Danio rerio brd3b (Bromodomain-containing protein 3 isoform X1)

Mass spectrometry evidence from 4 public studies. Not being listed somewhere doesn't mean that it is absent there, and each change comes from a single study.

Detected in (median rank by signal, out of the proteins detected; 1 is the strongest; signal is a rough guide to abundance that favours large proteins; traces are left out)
sperm [rank 1700 of 4700 (1 study)]
PAC2 cells [rank 2300 of 6400 (1 study)]
larval trunk [rank 3800 of 5700 (1 study)]
embryo [rank 5000 of 7700 (1 study)]